**APS3 ATP-sulfurylase 3, chloroplastic, Arabidopsis thaliana**

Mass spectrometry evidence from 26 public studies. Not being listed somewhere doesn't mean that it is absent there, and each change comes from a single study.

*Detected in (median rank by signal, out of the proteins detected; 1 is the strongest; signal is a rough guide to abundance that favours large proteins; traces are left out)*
root	rank 330 of 7600 (3 studies, 210 to 480)
rosette	rank 300 of 4600 (2 studies, 300 to 310)
seedling (Arabidopsis thaliana with Actinacidiphila cocklensis)	rank 590 of 2400 (1 study)
seedling (Arabidopsis thaliana with Actinacidiphila bryophytorum)	rank 610 of 2400 (1 study)
seedling	rank 1200 of 5000 (10 studies, middle half 560 to 2500)
leaf	rank 1600 of 3200 (3 studies, 1500 to 1700)
whole plant	rank 2200 of 4900 (3 studies, 1500 to 4700)
shoot	rank 2100 of 4400 (5 studies, 140 to 3000)
cultured cells	rank 2200 of 3500 (1 study)
leaf epidermis (Arabidopsis thaliana with Fusarium graminearum)	rank 2500 of 3600 (1 study)

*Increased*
whole seedlings of Arabidopsis thaliana Col-0 grown 3 days in the dark | 24 h white light vs 0 h (etiolated) | 1.7-fold (n=3)
whole seedlings of Arabidopsis thaliana Col-0 grown 3 days in the dark | 72 h white light vs 0 h (etiolated) | 2.3-fold (n=3)
whole seedlings of Arabidopsis thaliana Col-0 grown 3 days in the dark | 96 h white light vs 0 h (etiolated) | 3.3-fold (n=3)

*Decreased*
Arabidopsis thaliana Col-0 plants | carbon starvation vs control with carbon | 2.4-fold (n=4)
Arabidopsis thaliana plants | carbon starvation vs control with carbon, in atg5 knockout | 3.2-fold (n=4)
Arabidopsis thaliana plants | carbon starvation vs control with carbon, in atg7 knockout | 3.2-fold (n=4)
Arabidopsis thaliana plants | nitrogen starvation vs control with nitrogen, in atg7 knockout | 1.8-fold (n=4)
Arabidopsis thaliana plants | carbon starvation vs control with carbon, in atg8 nine-gene mutant | 3.4-fold (n=4)